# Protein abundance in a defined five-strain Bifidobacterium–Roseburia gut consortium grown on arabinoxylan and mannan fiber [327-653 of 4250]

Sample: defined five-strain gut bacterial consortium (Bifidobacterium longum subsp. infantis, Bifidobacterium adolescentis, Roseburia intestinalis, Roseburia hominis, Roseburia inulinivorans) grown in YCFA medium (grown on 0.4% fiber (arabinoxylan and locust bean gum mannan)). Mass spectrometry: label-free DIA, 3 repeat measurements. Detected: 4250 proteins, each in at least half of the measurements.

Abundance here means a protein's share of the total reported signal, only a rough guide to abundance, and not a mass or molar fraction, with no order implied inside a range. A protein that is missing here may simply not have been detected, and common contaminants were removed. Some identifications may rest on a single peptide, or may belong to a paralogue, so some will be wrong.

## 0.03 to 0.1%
• Alcohol dehydrogenase, iron-dependent (adhE)
• Iron-sulfur cluster carrier protein (apbC)
• Phospho-2-dehydro-3-deoxyheptonate aldolase (aroH)
• Aspartate--ammonia ligase (asnA)
• Asparagine--tRNA ligase (asnC)
• Aminotransferase (aspC_2)
• ATP synthase subunit delta (atpH)
• Acetylxylan esterase (axe2)
• Fructose-6-phosphate phosphoketolase (BAD_0687) from Bifidobacterium adolescentis
• Fructose-6-phosphate phosphoketolase (Blon_1722) from Bifidobacterium longum
• HAD-superfamily hydrolase, subfamily IA, variant 3 (Blon_2132) from Bifidobacterium longum
• Carbamoyl phosphate synthase small chain (carA)
• choloylglycine hydrolase (cbh_2)
• GTPase Obg (cgtA)
• Anaerobic sulfatase-maturating enzyme (chuR)
• ATP-dependent Clp protease ATP-binding subunit ClpX (clpX)
• Cytidylate kinase (cmk_5)
• Global transcriptional regulator CodY (codY)
• Cysteine--tRNA ligase (cysS)
• D-alanine--D-alanine ligase (ddl)
• Chaperone protein DnaJ (dnaJ)
• Beta sliding clamp (dnaN)
• Flagellar basal-body rod protein FlgG (flgG_2)
• Flagellar biosynthesis protein FlhF (flhF)
• Flavoredoxin (flr_1)
• Bifunctional protein FolD (folD)
• Signal recognition particle receptor FtsY (ftsY)
• Phosphoglucosamine mutase (glmM)
• Glutamine--fructose-6-phosphate aminotransferase [isomerizing] (glmS)
• Nitrogen regulatory protein P-II (glnB_1)
• Hydroxyacylglutathione hydrolase GloC (gloC)
• Flagellin (hag_3)
• Imidazole glycerol phosphate synthase subunit HisF (hisF)
• Homoserine dehydrogenase (hom)
• HPr kinase/phosphorylase (hprK)
• Hyaluronan synthase (hyaD_1)
• Isoleucine--tRNA ligase (ileS)
• Dihydroxy-acid dehydratase (ilvD_1)
• Acetolactate synthase isozyme 2 large subunit (ilvG_1)
• DJ-1 family protein (inhA)
• Internalin-J (inlJ)
• Cysteine desulfurase IscS (iscS)
• Cysteine desulfurase IscS (iscS_1)
• Ktr system potassium uptake protein A (ktrA)
• L-lactate dehydrogenase (ldh_1)
• Leucine--tRNA ligase (leuS)
• UDP-glucose 4-epimerase (lnpD)
• Lysine--tRNA ligase (lysS)
• Maltose/maltodextrin-binding protein (malX)
• Methyl-accepting chemotaxis protein McpC (mcpC_3)
• Ribose/galactose/methyl galactoside import ATP-binding protein (mglA_1)
• Cell shape-determining protein MreB (mreB_2)
• 5-methylthioadenosine/S-adenosylhomocysteine deaminase (mtaD)
• UDP-N-acetylglucosamine--N-acetylmuramyl-(pentapeptide) pyrophosphoryl-undecaprenol N-acetylglucosamine transferase (murG)
• Fe-S iron-sulfur cluster assembly protein, NifU family (nifU)
• Anaerobic nitric oxide reductase flavorubredoxin (norV)
• Anaerobic ribonucleoside-triphosphate reductase (nrdD)
• N utilization substance protein B (nusB)
• ABC transporter, ATP-binding protein (oppD_2)
• ABC transporter, ATP-binding protein (oppF_2)
• 3-methyl-2-oxobutanoate hydroxymethyltransferase (panB)
• D-3-phosphoglycerate dehydrogenase (pdxB)
• Pyridoxal 5'-phosphate synthase subunit PdxT (pdxT)
• Cytosol non-specific dipeptidase (pepD_2)
• Plasmin and fibronectin-binding protein A (pfbA)
• Formate acetyltransferase (pflB)
• Phenylalanine--tRNA ligase alpha subunit (pheS)
• Phenylalanine--tRNA ligase beta subunit (pheT)
• Inorganic pyrophosphatase (ppa) from Bifidobacterium adolescentis
• Peptide chain release factor 1 (prfA)
• Pyrroline-5-carboxylate reductase (proC)
• Proline--tRNA ligase (proS)
• Pyruvate kinase (pyk)
• Ribosome-binding factor A (rbfA)
• CDP-glucose 4,6-dehydratase (rfbG)
• Beta sliding clamp (RHOM_00010)
• UDP-4-dehydro-6-deoxy-2-acetamido-D-glucose 4-reductase (RHOM_00695)
• Extracellular solute-binding protein (RHOM_03010)
• Flavodoxin (RHOM_03505)
• 2-dehydro-3-deoxy-phosphogluconate aldolase (RHOM_03805)
• Ribose/galactose/methyl galactoside import ATP-binding protein (RHOM_03885)
• ABC transporte, ATP binding protein (RHOM_04825)
• Tryptophan--tRNA ligase (RHOM_05525)
• Threonine synthase (RHOM_08010)
• Propionyl-CoA carboxylase (RHOM_08425)
• UDP-glucose 4-epimerase (RHOM_08525)
• Glucose-1-phosphate thymidylyltransferase (RHOM_12370)
• ADP-glucose pyrophosphorylase (RHOM_13155)
• 3-oxoacyl-[acyl-carrier-protein] synthase 2 (RHOM_14065)
• Malonyl CoA-acyl carrier protein transacylase (RHOM_14075)
• UDP-N-acteylglucosamine pyrophosphorylase 1 (RHOM_14375)
• Ornithine carbamoyltransferase (RHOM_15700)
• Nucleoid-associated protein RIL182_00158 (RIL182_00158)
• Uridylyltransferase (RIL182_00173)
• Flagellar operon protein TIGR03826 (RIL182_00738)
• Polysaccharide pyruvyl transferase domain-containing protein (RIL182_00781)
• Glycosyltransferase, family 8 (RIL182_00799)
• Uncharacterized protein (RIL182_00876)
• DUF4867 domain-containing protein (RIL182_01264)
• ABC transporter, solute-binding protein (RIL182_01586)
• Bacterial group 2 Ig-like protein (RIL182_01601)
• Bacteriohemerythrin (RIL182_01608)
• Asp23/Gls24 family envelope stress response protein (RIL182_01853)
• TIGR00255 family protein (RIL182_01871)
• ATPase (RIL182_01880)
• Twitching motility protein PilT (RIL182_01931)
• Probable nitronate monooxygenase (RIL182_02132)
• Uncharacterized protein (RIL182_02928)
• Ferredoxin--NADP reductase (RIL182_02955)
• UPF0297 protein RIL182_03042 (RIL182_03042)
• Inosine monophosphate cyclohydrolase-like domain-containing protein (RIL182_03083)
• UPF0210 protein RIL182_03085 (RIL182_03085)
• Aminopeptidase (RIL182_03091)
• RNA methyltransferase, TrmH family, group 3 (RIL182_03100)
• Phosphate/phosphite/phosphonate ABC transporter, periplasmic binding protein (RIL182_03919)
• ABC transporter, solute-binding protein (RIL182_04007)
• Ion-translocating oxidoreductase complex subunit B (rnfB)
• Ribonuclease J (rnjA)
• Putative ribosomal protein S1 (ROSEINA2194_00505)
• Large ribosomal subunit protein bL33 (rpmG) from Bifidobacterium adolescentis
• 30S ribosomal protein S1 (rpsA_1)
• RQC P-site tRNA stabilizing factor (rqcP)
• Ribosomal RNA small subunit methyltransferase D (rsmD)
• Single-stranded DNA-binding protein (ssb_2)
• Trehalose import ATP-binding protein SugC (sugC)
• Putative 2-C-methyl-D-erythritol 4-phosphate cytidylyltransferase (tarI)
• Thymidylate synthase ThyX (thyX)
• Uracil phosphoribosyltransferase (upp)
• ABC transporter ATP-binding protein YbiT (ybiT_2)
• Aspartokinase (yclM)
• Lipoprotein YerB (yerB)
• Aminopeptidase YsdC (ysdC)

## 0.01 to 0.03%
• Multifunctional fusion protein (accA)
• Methanol dehydrogenase activator (act)
• Adenine deaminase (adeC)
• GroES-like protein (adh)
• L-arabinose isomerase (araA)
• Acetylglutamate kinase (argB)
• N-acetyl-gamma-glutamyl-phosphate reductase (argC)
• Acetylornithine aminotransferase (argD)
• Ornithine carbamoyltransferase (argF)
• Arginine biosynthesis bifunctional protein ArgJ (argJ)
• Shikimate kinase (aroK)
• Asparagine--tRNA ligase (asnS)
• ATP synthase epsilon chain (atpC)
• Phosphocarrier protein HPr (Blon_0177) from Bifidobacterium longum
• Exo-alpha-(1->6)-L-arabinopyranosidase (Blon_0625) from Bifidobacterium longum
• Histone family protein DNA-binding protein (Blon_0679) from Bifidobacterium longum
• beta-fructofuranosidase (Blon_0787) from Bifidobacterium longum
• Small ribosomal subunit protein bS1 (Blon_1754) from Bifidobacterium longum
• Large ribosomal subunit protein uL11 (C0FTB1)
• 2-dehydro-3-deoxygluconokinase (C7G721)
• Protein translocase subunit SecY (C7GCY4)
• Small ribosomal subunit protein uS14 (C7GCZ2)
• Protein-glutamate methylesterase/protein-glutamine glutaminase (cheB)
• Stage 0 sporulation protein A homolog (cheY_1)
• ATP-dependent Clp protease ATP-binding subunit ClpC (clpC)
• Cytidylate kinase (cmk_1)
• Cytidylate kinase (cmk_3)
• Cytidylate kinase (cmk_7)
• Coenzyme A biosynthesis bifunctional protein CoaBC (coaBC)
• Phosphopantetheine adenylyltransferase (coaD)
• Type III pantothenate kinase (coaX)
• Aminotransferase (cobD_2)
• Copper-exporting P-type ATPase (copA)
• HPr-like protein Crh (crh)
• beta-fructofuranosidase (cscA) from Bifidobacterium adolescentis
• Conserved virulence factor B (cvfB)
• Dipeptidyl aminopeptidase 4 (dap4)
• Stage 0 sporulation protein A homolog (degU)
• GTPase Der (der)
• Chromosomal replication initiator protein DnaA (dnaA)
• ABC transporter, permease protein (dppC)
• dUTP diphosphatase (dut)
• Glycosyltransferase EpsJ (epsJ_2)
• Methenyltetrahydrofolate cyclohydrolase (fchA)
• Flagellar basal-body rod protein FlgG (flgG_1)
• Flagellar motor switch protein FliG (fliG)
• Flagellar secretion chaperone FliS (fliS)
• Cell division ATP-binding protein FtsE (ftsE)
• UDP-glucose 4-epimerase (galE2) from Bifidobacterium adolescentis
• Aspartyl/glutamyl-tRNA(Asn/Gln) amidotransferase subunit B (gatB)
• UDP-galactopyranose mutase (glf)
• Glycogen synthase (glgA)
• Glycogen synthase (glgA_2)
• Bifunctional protein GlmU (glmU_2)
• Glutamine synthetase (glnA_2)
• Serine hydroxymethyltransferase (glyA)
• Guanylate kinase (gmk_1)
• Gluconate 5-dehydrogenase (gno)
• L-glyceraldehyde 3-phosphate reductase (gpr_2)
• DNA gyrase subunit A (gyrA)
• ATP-dependent zinc metalloprotease FtsH (hflB)
• Ribosome hibernation promoting factor (hpf)
• 33 kDa chaperonin (hslO)
• Hydrogenase expression/formation protein HypE (hypE)
• Isocitrate dehydrogenase (icd)
• Acetolactate synthase small subunit (ilvN)
• Internalin-A (inlA_3)
• 4-hydroxy-3-methylbut-2-en-1-yl diphosphate synthase (flavodoxin) (ispG)
• Elongation factor 4 (lepA)
• ABC transporter, ATP-binding protein (livF)
• Lipopolysaccharide export system ATP-binding protein LptB (lptB_1)
• HTH-type transcriptional regulator LrpC (lrpC)
• Diaminopimelate decarboxylase (lysA)
• dTTP/UTP pyrophosphatase (maf)
• Mannose-1-phosphate guanylyltransferase 1 (manC1)
• Methyl-accepting chemotaxis protein McpA (mcpA)
• L-methionine gamma-lyase (mgl_3)
• Iron dependent repressor DNA binding domain protein (mntR)
• Aldose 1-epimerase (mro)
• UDP-N-acetylenolpyruvoylglucosamine reductase (murB)
• ABC transporter, permease protein (oppB_1)
• Chromosome-partitioning protein ParB (parB)
• Aminotransferase (patA_5)
• ATP-dependent 6-phosphofructokinase (pfp_1)
• Phosphoglucomutase (pgcA_2)
• Phosphoglycerate kinase (pgk) from Bifidobacterium longum
• Stage 0 sporulation protein A homolog (phoP_1)
• Polyribonucleotide nucleotidyltransferase (pnp) from Bifidobacterium adolescentis
• Peptide chain release factor 3 (prfC)
• Ribosomal protein L11 methyltransferase (prmA)
• N5-carboxyaminoimidazole ribonucleotide mutase (purE)
• Phosphoribosylformylglycinamidine synthase (purL)
• Aspartate carbamoyltransferase (pyrB)
• Aspartate carbamoyltransferase regulatory chain (pyrI)
• Dihydroorotate dehydrogenase B (NAD(+)), electron transfer subunit (pyrK)
• Ribosome biogenesis GTPase A (rbgA)
• dTDP-glucose 4,6-dehydratase (rfbB_1)
• Transcription termination factor Rho (rho)
• Stage 0 sporulation protein A homolog (RHOM_02285)
• Hypoxanthine phosphoribosyltransferase (RHOM_02380)
• PucR family transcriptional regulator (RHOM_02580)
• Oligopeptide/dipeptide ABC transporter, ATPase subunit (RHOM_03030)
• Pyruvate kinase (RHOM_03315)
• LacI family transcriptional regulator (RHOM_03555)
• NifU protein (RHOM_04615)
• Anaerobic ribonucleoside triphosphate reductase (RHOM_04865)
• Flagellar motor switch protein FliG (RHOM_06945)
• Stage 0 sporulation protein A homolog (RHOM_07015)
• Putative CheW protein (RHOM_07075)
• Polymer-forming cytoskeletal protein (RHOM_07160)
• DAK2 domain/DegV family protein (RHOM_09305)
• 5-aminoimidazole-4-carboxamide ribonucleotide transformylase (RHOM_09910)
• Beta-glucosidase (RHOM_11425)
• Arylsulfatase regulator (Fe-S oxidoreductase) (RHOM_11735)
• GntR domain protein (RHOM_11790)
• NAD-dependent epimerase/dehydratase (RHOM_12225)
• dTDP-glucose 4,6-dehydratase (RHOM_12375)
• Aspartokinase (RHOM_12640)
• Lipoprotein (RHOM_12800)
• Uncharacterized protein (RHOM_13190)
• 3-oxoacyl-[acyl-carrier-protein] reductase (RHOM_14070)
• Glucokinase (RHOM_14105)
• S4 domain protein (RIL182_00003)
• Fibronectin type III domain protein (RIL182_00118)
• Putative restriction endonuclease domain-containing protein (RIL182_00154)
• Uncharacterized protein (RIL182_00540)
• SPFH domain-containing protein (RIL182_00621)
• Bacterial pre-peptidase domain protein (RIL182_00768)
• TrpR family protein YerC/YecD (RIL182_01203)
• Uncharacterized protein (RIL182_01332)
• LUD domain-containing protein (RIL182_01604)
• Pyridoxal phosphate homeostasis protein (RIL182_01928)
• PhoH-like protein (RIL182_01956)
• FAD binding domain in molybdopterin dehydrogenase (RIL182_01963)
• Uncharacterized protein (RIL182_02164)
• AIM24 family protein (RIL182_02846)
• Peptidase M16C associated domain-containing protein (RIL182_02903)
• Preprotein translocase, YajC subunit (RIL182_02919)
• Beta-lactamase (RIL182_02965)
• Oligoendopeptidase, M3 family (RIL182_02982)
• Purine-binding protein (RIL182_03032)
• Putative ACR, COG1399 (RIL182_03079)
• Hemoglobin and hemoglobin-haptoglobin-binding protein 3 (RIL182_03106)
• Fibronectin type III domain protein (RIL182_03157)
• DUF4317 domain-containing protein (RIL182_03168)
• Cyclic nucleotide-binding domain-containing protein (RIL182_03298)
• N-acetyltransferase domain-containing protein (RIL182_03350)
• Oleate hydratase (RIL182_03351)
• PpiC domain-containing protein (RIL182_03469)
• TelA-like protein (RIL182_03504)
• 2-hydroxyacid dehydrogenase (RIL182_03863)
• Purine nucleoside phosphoramidase (RIL182_03878)
• Uncharacterized protein (RIL182_04058)
• Ribosomal protein uS12 methylthiotransferase RimO (rimO)
• Ribosome maturation factor RimP (rimP)
• GDP-6-deoxy-D-mannose reductase (rmd)
• Ribonuclease 3 (rnc)
• Polya polymerase (ROSEINA2194_02146)
• tRNA ligase class II core domain (G, H, P, S and T) (ROSEINA2194_02181)
• mannose-6-phosphate isomerase (ROSEINA2194_02874)
• 3-hydroxybutyryl-CoA dehydrogenase (ROSEINA2194_04077)
• Large ribosomal subunit protein uL3 (rplC) from Bifidobacterium longum
• Large ribosomal subunit protein uL5 (rplE)
• Large ribosomal subunit protein bL12 (rplL) from Bifidobacterium longum
• Large ribosomal subunit protein bL17 (rplQ) from Bifidobacterium longum
• Large ribosomal subunit protein bL25 (rplY) from Bifidobacterium longum
• Large ribosomal subunit protein bL31 (rpmE)
• Large ribosomal subunit protein bL36 (rpmJ) from Bifidobacterium adolescentis
• 30S ribosomal protein S1 (rpsA_2)
• Small ribosomal subunit protein uS3 (rpsC) from Bifidobacterium longum
• Small ribosomal subunit protein uS5 (rpsE) from Bifidobacterium longum
• Small ribosomal subunit protein uS8 (rpsH) from Bifidobacterium adolescentis
• Ribosomal RNA small subunit methyltransferase H (rsmH_1)
• SsrA-binding protein (smpB)
• Sporulation initiation inhibitor protein Soj (soj_6)
• Stage 0 sporulation protein A homolog (spo0A)
• Single-strand binding family protein (ssbA)
• ABC transporter, ATP-binding protein (tagH_2)
• Transaldolase (tal) from Bifidobacterium longum
• Methyl-accepting chemotaxis protein II (tar_1)
• Methyl-accepting chemotaxis protein II (tar_2)
• thiazole synthase (thiG)
• peptidylprolyl isomerase (tig_2)
• Tryptophan--tRNA ligase (trpS2)
• Large ribosomal subunit assembly factor BipA (typA)
• Tyrosine--tRNA ligase (tyrS)
• Methyltransferase domain protein (ubiG_1)
• L-ribulose-5-phosphate 4-epimerase (ulaF)
• G5 domain protein (vanW_1)
• Probable phosphoketolase (xpkA)
• Xylulose kinase (xylB)
• Efflux system component YknX (yknX_1)
• ABC transporter ATP-binding protein YknY (yknY_1)
• Metal-dependent carboxypeptidase (ypwA)
• Lead, cadmium, zinc and mercury-transporting ATPase (zntA)